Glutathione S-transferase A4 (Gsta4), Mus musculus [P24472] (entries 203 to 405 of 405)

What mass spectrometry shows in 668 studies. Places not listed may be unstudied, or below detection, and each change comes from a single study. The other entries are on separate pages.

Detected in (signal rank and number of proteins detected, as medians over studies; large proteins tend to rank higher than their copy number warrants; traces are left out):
- skeletal muscle fibers: no. 1200 of 1800 (1 study)
- small intestine epithelium: no. 1800 of 4200 (2 studies, 1200 to 2400)
- 3T3-L1 adipocytes: no. 1500 of 3000 (1 study)
- ear dermis: no. 1300 of 2000 (1 study)
- ileum: no. 2300 of 6100 (1 study)
- bone marrow: no. 2600 of 7600 (2 studies, 1900 to 3400)
- hippocampal neurons: no. 2600 of 7300 (2 studies, 460 to 4800)
- embryonic cerebral cortex: no. 2400 of 6200 (2 studies, 2100 to 2800)
- aorta: no. 2100 of 4400 (3 studies, 1100 to 3100)
- Purkinje cells: no. 1600 of 2600 (1 study)
- muscle stem cells: no. 2400 of 5900 (2 studies, 1100 to 3800)
- diaphragm: no. 2600 of 6100 (1 study)
- primary neurons: no. 3200 of 9200 (1 study)
- hepatoma cells: no. 3100 of 8600 (1 study)
- colon epithelial cells: no. 2900 of 6800 (3 studies, 1400 to 3000)
- mIMCD3 cells: no. 2600 of 5500 (1 study)
- CD4+ T cells: no. 3000 of 7200 (2 studies, 2100 to 3900)
- cortical neurons: no. 2600 of 5500 (5 studies, 700 to 3800)
- pancreas: no. 3200 of 7400 (2 studies, 2700 to 3800)
- forepaw: no. 2200 of 3500 (1 study)
- hematopoietic progenitor cells: no. 3100 of 6600 (1 study)
- Y1 cells: no. 2300 of 3400 (1 study)
- pericytes: no. 2800 of 5000 (1 study)
- fibroblasts: no. 3200 of 6400 (2 studies, 2200 to 4300)
- MH22a cells: no. 3200 of 6300 (1 study)
- liver sinusoidal endothelial cells: no. 3300 of 6500 (1 study)
- skin fibroblasts: no. 3300 of 5400 (1 study)
- E0771 cells: no. 3900 of 6000 (1 study)
- peritoneal macrophages: no. 4400 of 6800 (1 study)
- neuroblastoma tumor: no. 4900 of 8200 (2 studies, 4300 to 5400)
- ML-1 cells: no. 4500 of 7100 (1 study)
- mammary xenograft tumor (Homo sapiens with Mus musculus): no. 4900 of 8100 (1 study)

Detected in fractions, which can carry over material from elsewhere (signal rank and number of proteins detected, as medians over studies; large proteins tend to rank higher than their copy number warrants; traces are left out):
- mesothelial cells, cytosol: no. 45 of 4200 (1 study)
- brain microvessels, microvascular fragments: no. 150 of 9100 (1 study)
- 8661 pancreatic cancer cells, culture medium: no. 110 of 2600 (1 study)
- cortical cultures, culture medium: no. 150 of 2500 (1 study)
- cortical cultures, culture medium (Mus musculus with Human alphaherpesvirus 1): no. 160 of 2600 (1 study)
- astrocytes, culture medium: no. 200 of 3400 (1 study)
- hippocampus, cytosol: no. 350 of 7800 (1 study)
- primary hepatocytes, culture medium: no. 220 of 2900 (1 study)
- stem cells, chromatin: no. 320 of 4300 (1 study)
- cancer-associated fibroblasts, culture medium: no. 300 of 3400 (1 study)
- hepatocytes, culture medium: no. 190 of 1400 (1 study)
- cerebral cortex, cytosol: no. 470 of 8200 (1 study)
- C2C12 myotubes, culture medium: no. 200 of 1200 (1 study)
- liver, membranes: no. 350 of 3500 (1 study)
- embryonic stem cells, cytosol: no. 340 of 3300 (1 study)
- C2C12 cells, cytoplasm: no. 570 of 6900 (1 study)
- brain, membranes: no. 240 of 1100 (1 study)
- liver, post-nuclear supernatant: no. 440 of 3800 (1 study)
- liver, cytoplasm: no. 640 of 6600 (1 study)
- testis, 80S ribosomes: no. 330 of 1400 (1 study)
- embryonic fibroblasts, cytoplasm: no. 400 of 2000 (1 study)
- Tm1 cells, culture medium: no. 270 of 940 (1 study)
- gastrocnemius muscle, soluble fraction: no. 590 of 4300 (1 study)
- 3T3-J2 fibroblasts, culture medium: no. 310 of 1100 (1 study)
- reprogrammed hepatocytes, culture medium: no. 400 of 1700 (1 study)
- kidney, nuclear extract: no. 850 of 7200 (1 study)
- iKras PDAC cells, OOPS organic phase: no. 530 of 2800 (1 study)
- lung, soluble fraction: no. 450 of 1900 (1 study)
- heart, membranes: no. 730 of 4900 (1 study)
- urinary bladder, integral membranes: no. 470 of 1800 (1 study)
- intestinal organoids, mitochondria: no. 590 of 2700 (1 study)
- embryonic stem cells, chromatin: no. 1100 of 7900 (1 study)
- heart left ventricle, soluble fraction: no. 750 of 3800 (1 study)
- striatum, synaptosomes: no. 1100 of 7800 (1 study)
- hippocampus, P2 membrane fraction: no. 660 of 2900 (1 study)
- lung, nuclear extract: no. 1100 of 7400 (1 study)
- pancreatic cancer cells, culture medium: no. 710 of 2800 (1 study)
- hippocampus, synaptosomes: no. 990 of 4900 (4 studies, 840 to 1100)
- embryonic stem cells, nucleus: no. 1100 of 5400 (2 studies, 220 to 2000)
- brain endothelial cells, extracellular vesicles: no. 1100 of 4900 (1 study)
- cerebral cortex, synaptosomes: no. 1200 of 6400 (2 studies, 1100 to 1300)
- cerebral cortex, synaptoneurosomes: no. 1600 of 8600 (1 study)
- inferior colliculus, synaptosome-enriched P2 fraction: no. 1200 of 4700 (1 study)
- pluripotent stem cells, chromatin: no. 1400 of 5600 (1 study)
- mesothelial cells, membranes: no. 1500 of 6000 (1 study)

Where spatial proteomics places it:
- cytosol: E14TG2a cells
- cytoplasm: liver

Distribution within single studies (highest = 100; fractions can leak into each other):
- 4-cell embryo 100, 2-cell embryo 90, 8-cell embryo 89, 1-cell embryo 81, down to blastocyst 38
- podocytes 100, mesangial cells 22, glomerular endothelial cells 1
- kidney 100, lung 7, spleen 1, thymus 1
- 4-cell embryo 100, 8-cell embryo 90, morula 89, late 2-cell embryo 83, down to blastocyst 30
- cultured microglia 100, microglia 11
- liver 100, brain 51, kidney 37
- stomach 100, heart 59, liver 49, gonadal adipose tissue 45, down to bone marrow 6
- dorsal spinal cord 100, sciatic nerve 72, dorsal root ganglion 35, paw skin 20
- fractions of neural stem cells: cytosol 100, whole 44, nucleus 7
- fractions of 4T1 cells: motile vesicles 100, 2800 g pellet 77, large extracellular vesicles 65, small extracellular vesicles 47, down to blebbisomes 40

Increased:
- low-quality vs standard-quality feeder layer, medium at 16 h — conditioned medium of lethally irradiated mouse 3T3-J2 fibroblast feeder cells — 1.8-fold (n=3)
- trametinib plus nintedanib (3 days) vs untreated — secreted proteins in concentrated culture supernatant of mouse 9091 pancreatic cancer cells — 3.2-fold (n=3)
- trametinib plus nintedanib (7 days) vs untreated — secreted proteins in concentrated culture supernatant of mouse 9091 pancreatic cancer cells — 5.7-fold (n=3)
- 4 weeks vs 1 week of age — brain of C57BL/6J mice — 3.8-fold (n=9)
- Emc3 knockout vs floxed control — brown adipose tissue of mice — 1.7-fold (n=3)
- sorafenib vs DMSO — C2C12 mouse myotubes — 2.7-fold (n=3)
- ZNG1 mutant vs wild type, both with Beng50 — cultured mouse cells with mutant ZNG1 vs cultured mouse cells with wild-type ZNG1 — 2.8-fold (n=4)
- heterozygous Chchd10 mutant knock-in vs wild type — heart tissue of mice — 1.7-fold (n=4)
- 6-AN/Cys@ZIF-8 (24 h) vs untreated — mouse Hepa1-6 hepatoma cells — 2.7-fold (n=4)
- hypoxia (10% O2) 24 h vs normoxia — mouse HL-1 cardiomyocyte cells — 1.5-fold (n=3)
- hypoxia (10% O2) 48 h vs normoxia — mouse HL-1 cardiomyocyte cells — 1.8-fold (n=3)
- hymeglusin vs untreated control — mouse small intestinal organoids grown in culture — 1.8-fold (n=3)
- differentiated enterocyte-like state (Wnt inhibition with IWP-2) vs crypt-like state (Wnt stimulation with CHIR99021) — mini-gut organoids grown from mouse Lgr5+ intestinal stem cells in Matrigel — 3.5-fold (n=3)
- differentiated enterocyte-like state (Wnt inhibition with IWP-2) vs crypt-like state (Wnt stimulation with CHIR99021) — culture medium of mini-gut organoids grown from mouse Lgr5+ intestinal stem cells — 3.5-fold (n=2)
- differentiated (Wnt inhibition, IWP-2) vs crypt-like (Wnt stimulation, CHIR99021) — mini-gut organoids grown in Matrigel from mouse Lgr5+ intestinal stem cells — 3.5-fold (n=3)
- 4-OHT-induced Cdk8 deletion (Cdk8/19 knockout) vs ethanol vehicle — small intestinal organoids from VillinCreER T2 Cdk8 flox/flox Cdk19 knockout mice — 1.8-fold (n=3)
- unilateral ureteral obstruction vs sham operation — kidney of adult mice — 3.6-fold (n=5)
- 4 weeks vs 1 week of age — kidney of C57BL/6J mice — 2.2-fold (n=10)
- postnatal day 30 vs postnatal day 1, wild type — whole lenses of postnatal day 30 C57BL/6J mice vs whole lenses of postnatal day 1 C57BL/6J mice — 1.4-fold (n=3)
- 4 weeks vs 1 week of age — liver of C57BL/6J mice — 1.8-fold (n=10)
- hepatocyte Tsc1 knockout with RagA GTP vs wild type — livers of adult female mice after 24 h fasting — 2.1-fold (n=4)
- hepatocyte-specific Atg7 knockout vs control — cytoplasmic fraction of livers from 3-month-old C57BL/6 mice — 4.5-fold
- hepatocyte Atg7 knockout with p62 S351A vs control — cytoplasmic fraction of livers from 3-month-old C57BL/6 mice — 2.3-fold
- HCC recurrence vs no recurrence — distant normal liver tissue of mice with hepatocellular carcinoma — 2-fold (n=7)
- 32 °C vs 37 °C, both in 350 mOsm/l medium — quiescent primary lung fibroblasts from mice, grown to confluence in culture — 1.5-fold (n=2)
- tirapazamine-resistant subline (kept in 5 µM tirapazamine) vs parental line — mouse MH22a hepatoma cells — 2-fold (n=3)
- valinomycin vs vehicle — mouse NIH-3T3 fibroblasts — 2.3-fold (n=3)
- postnatal day 5 vs day 2 — oocytes isolated from mouse ovaries — 8.7-fold (n=6)
- rd10 retinal degeneration vs wild type — retinas of young adult C57BL/6J mice raised in the dark until P28 then in cyclic light — 1.6-fold (n=6)
- round spermatids vs late diplotene spermatocytes — sorted male germ cells from mouse testis — 2.4-fold (n=3)
- 14-week-old vs 4-week-old females — sciatic nerve of C57BL/6J mice — 2.2-fold (n=3)
- imiquimod with vehicle gel vs vehicle gel only — back skin of adult mice — 1.6-fold (n=6)
- NHWD870 (4 mg/kg, 3 weeks) vs untreated — testis of six-week-old male C57 mice — 1.5-fold (n=3)

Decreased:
- Lactobacillus reuteri lysate vs untreated, day 8 of differentiation — 3T3-L1 adipocytes differentiated in culture — 1.5-fold (n=4)
- angiotensin II infusion vs no angiotensin II, in control mice — whole aorta of Srf-floxed mice treated with tamoxifen — 1.7-fold (n=6)
- blastocyst vs full-grown oocyte — blastocysts from C57BL/6J female x PWK/PhJ male mice, cultured in vitro from 8-cell embryos vs full-grown oocytes of C57BL/6J female mice — 1.8-fold (n=2)
- Compound 27 Elovl1 inhibitor (5 days) vs vehicle — cytoplasmic fraction of bone marrow cells from INR leukemic mice co-cultured with bone marrow endothelial cells — 2-fold (n=3)
- LPS (48 h) vs unchallenged, wild type mice — bronchoalveolar lavage fluid of mice — 5.4-fold
- LPS (48 h) vs unchallenged, mannose receptor knockout mice — bronchoalveolar lavage fluid of mice — 5.2-fold
- high-fat diet vs normal chow diet — interscapular brown adipose tissue of mice — 1.5-fold (n=4)
- Psme3 siRNA vs control luciferase siRNA — mouse C2C12 myoblast cells — 1.8-fold (n=2)
- Zbed6 knockout vs wild type — C2C12 mouse myoblast cells — 2.4-fold
- insulin (10 nM, 6 h) vs untreated — conditioned serum-free medium of differentiated C2C12 myotubes — 2.1-fold (n=5)
- neonatal vs normal-hearing adult — cochleae of male BALB/c mice vs cochleae of adult male BALB/c mice — 3.4-fold (n=3)
- wild-type C. rodentium-attached cells (6 dpi) vs uninfected — EpCAM+ colonic epithelial cells sorted from distal colon of C57BL/6 mice — 3.5-fold (n=3)
- CRM12 C. rodentium-attached cells (6 dpi) vs uninfected — EpCAM+ colonic epithelial cells sorted from distal colon of C57BL/6 mice — 3-fold (n=3)
- C. rodentium-attached vs non-attached cells, CRM12 infection at 6 dpi — EpCAM+ colonic epithelial cells sorted from distal colon of C57BL/6 mice — 1.4-fold (n=3)
- CYLD-deficient vs wild-type, day 3 of reprogramming — mouse embryonic fibroblasts and early iPSC colonies during reprogramming with Yamanaka factors — 2.9-fold (n=3)
- CYLD-deficient vs wild-type, day 4 of reprogramming — mouse embryonic fibroblasts and early iPSC colonies during reprogramming with Yamanaka factors — 9-fold (n=3)
- serum/LIF steady state vs 2iL ground state — mouse E14Tg2a embryonic stem cells — 1.6-fold (n=3)
- epiblast-like stem cells (72 h) vs 2iL ground state — mouse E14Tg2a embryonic stem cells — 1.6-fold (n=3)
- 2iL to serum/LIF for 1 day vs 2iL — mouse E14Tg2a embryonic stem cells — 1.6-fold (n=3)
- 2iL to serum/LIF for 3 days vs 2iL — mouse E14Tg2a embryonic stem cells — 1.8-fold (n=3)
- 2iL to serum/LIF for 7 days vs 2iL — mouse E14Tg2a embryonic stem cells — 2-fold (n=3)
- 8 weeks high-fat diet vs 8 weeks regular chow — epididymal visceral white adipose tissue of mice — 6.7-fold (n=5)
- 4 weeks high-fat diet then 4 weeks chow vs 8 weeks regular chow — epididymal visceral white adipose tissue of mice — 3.7-fold (n=5)
- 50 nM rapamycin (40 h) vs DMSO in control cells — mouse EPP2 pancreatic cancer cells with doxycycline-induced Cas9 — 1.9-fold (n=5)
- 96 h vs 0 h — mouse embryonic stem cell-derived gastruloids — 1.6-fold (n=3)
- 120 h vs 0 h — mouse embryonic stem cell-derived gastruloids — 1.5-fold (n=3)
- Bud23 knockout (Mck-Cre) vs Cre-negative littermate control — hearts of 26-day-old Bud23 fl/fl mice — 1.9-fold (n=3)
- TGFB1 vs untreated, in wild-type hepatocytes — conditioned medium (secretome) of cultured wild-type mouse hepatocytes — 2.3-fold (n=4)
- TGFB1 vs untreated, in c-Rel knockout hepatocytes — conditioned medium (secretome) of cultured c-Rel knockout mouse hepatocytes — 1.8-fold (n=4)
- high-fat diet-induced obesity vs chow-fed control — inguinal white adipose tissue of adult male C57BL/6J mice — 2.1-fold (n=5)
- wild-type Citrobacter rodentium infection vs uninfected — intestinal epithelial cells isolated from the colon of mice — 2.1-fold (n=2)
- liver-specific Uox knockout vs control — kidney of mice with hepatocyte-specific Uox deletion and control mice — 2.7-fold (n=6)
- Apc/Smad4 intestinal cancer cachexia vs wild-type littermates, females — liver of C57BL/6N-background mice — 2.2-fold (n=2)
- Apc/Smad4 intestinal cancer cachexia vs wild-type littermates, males — liver of C57BL/6N-background mice — 2.5-fold (n=2)
- SEKI melanoma xenograft cachexia vs tumour-free controls, females — liver of BALB/c nude mice — 1.8-fold (n=2)
- SEKI melanoma xenograft cachexia vs tumour-free controls, males — liver of BALB/c nude mice — 1.9-fold (n=2)
- HPRT1 DsiRNA lipid nanoparticles vs no lipid nanoparticles, wild type — liver of mice — 2.2-fold (n=3)
- high-fat diet vs chow diet, both vehicle-treated — liver tissue of adult male C57BL/6N mice on a high-fat diet vs liver tissue of adult male C57BL/6N mice on a chow diet — 1.5-fold (n=3)
- Suox knockout vs wild type — liver of mice — 1.7-fold (n=5)
- p62 S351A knock-in vs p62 wild type, both with hepatocyte Atg7 knockout — cytoplasmic fraction of livers from 3-month-old C57BL/6 mice — 1.9-fold
- p62 T352A knock-in vs p62 wild type, both with hepatocyte Atg7 knockout — cytoplasmic fraction of livers from 3-month-old C57BL/6 mice — 3.6-fold
- C26 tumour-bearing cachexia vs PBS control, both vehicle-treated — liver of adult male CD2F1 mice — 1.8-fold (n=4)
- bleomycin (21 days) vs PBS, in wild type — lung of adult C57BL/6J mice — 1.5-fold (n=3)
- Ndufs4 knockout vs non-targeting control — allograft tumors of mouse melanoma cells grown in C57BL/6 mice — 2.5-fold (n=4)
- 8F mini-oocytes (day 21) vs in vivo fully grown oocytes — oocyte-like cells (mini-oocytes) induced in culture from mouse embryonic stem cells vs fully grown oocytes collected from ovaries of mice — 1.8-fold (n=3)
- P0 vs E17 — neocortex lysate of CD-1 mice — 1.9-fold (n=3)
- valinomycin with oleic acid vs valinomycin alone — mouse NIH-3T3 fibroblasts — 2.2-fold (n=3)
- Erk1 R84H vs wild-type Erk1, day 1 — NIH3T3 mouse fibroblast stable clones expressing human Erk1 — 2.7-fold (n=3)
- Erk1 R84S vs wild-type Erk1, day 3 — NIH3T3 mouse fibroblast stable clones expressing human Erk1 — 2.5-fold (n=3)
- Erk1 R84H vs wild-type Erk1, day 3 — NIH3T3 mouse fibroblast stable clones expressing human Erk1 — 2.5-fold (n=3)
- Pkp2 conditional knockout vs control — right ventricle of mice — 1.5-fold (n=5)
- spared nerve injury vs sham surgery, 14 days after — sciatic nerve of 4-week-old male mice — 1.5-fold (n=6)
- high-fat diet vs control diet — subcutaneous white adipose tissue of adult male C57BL/6 mice — 2.5-fold (n=6)
- corneal abrasion (18 h) vs basal, in Pax6+/+ mice — tears of adult female mice — 1.6-fold (n=5)
- corneal abrasion (18 h) vs basal, in Pax6+/- mutant mice — tears of adult male mice — 1.6-fold (n=5)
- high-fat diet vs control diet — visceral white adipose tissue of adult male C57BL/6 mice — 7.2-fold (n=6)
- high-fat diet in low responders vs control diet — visceral white adipose tissue of adult male C57BL/6 mice — 2.7-fold (n=6)

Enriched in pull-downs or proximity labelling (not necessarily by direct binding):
- CLOCK pull-down vs IgG control, ZT7 — chromatin immunoprecipitates from formaldehyde-crosslinked lung of C57BL/6N mice — quantified only in CLOCK ZT7 (n=3)

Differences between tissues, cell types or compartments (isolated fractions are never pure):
- MoVes vs small EVs — extracellular vesicles from mouse 4T1 breast cancer cells — 2.3-fold higher (n=3)
- isolated brain endothelial cells vs full brain tissue — Mus musculus — 4.4-fold higher (n=4)
- secretory progenitors and deep crypt secretory cells vs stem cells — Mus musculus — 3-fold lower (n=3)
- GFP-positive interneurons vs GFP-negative cells, both from sham mice — Mus musculus — 7.7-fold lower (n=6)
- GFP-positive interneurons vs GFP-negative cells, both sham — Mus musculus — 10-fold lower (n=6)
- cTECs vs mTECs — Mus musculus — 1.9-fold lower (n=3)
- distal vs proximal colon epithelium — Mus musculus — 1.7-fold lower (n=4)
- dorsal spinal cord vs dorsal root ganglia — Mus musculus — 2.9-fold higher (n=6)
- BFP-positive vs reporter-negative cells — FACS-sorted cells from mouse embryonic stem cell-derived gastruloids — 2.5-fold higher (n=3)
- kidney vs brain — Mus musculus — 1.4-fold lower (n=2)
- kidney vs liver, ZT4 — Mus musculus nuclear extract — 3.3-fold higher (n=3)
- kidney vs liver, ZT7 — Mus musculus nuclear extract — 2.6-fold higher (n=3)
- Lgr5-high cells vs Lgr5-low cells — Mus musculus — 3.6-fold lower (n=12)
- liver vs brain — Mus musculus — 1.8-fold higher (n=2)
- liver vs brain — Mus musculus — 1.9-fold higher (n=2)
- lung vs kidney — Mus musculus — 15-fold lower (n=3)
- lung vs liver — Mus musculus membranes — 3.1-fold lower (n=3)
- lung vs liver, ZT7 — Mus musculus nuclear extract — 7.4-fold higher (n=3)
- mesangial cells vs endothelial cells — Mus musculus — 31-fold higher (n=5)
- nucleus vs whole cell input — mouse neural stem cells — 6.7-fold lower (n=4)
- nucleus vs cytosol — mouse neural stem cells — 16-fold lower (n=4)
- podocytes vs endothelial cells — Mus musculus — 140-fold higher (n=5)

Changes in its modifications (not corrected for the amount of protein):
- S202 phosphorylation (P24472): 32 °C vs 37 °C, both in 350 mOsm/l medium — quiescent primary lung fibroblasts from mice, grown to confluence in culture — 3.1-fold lower (n=2)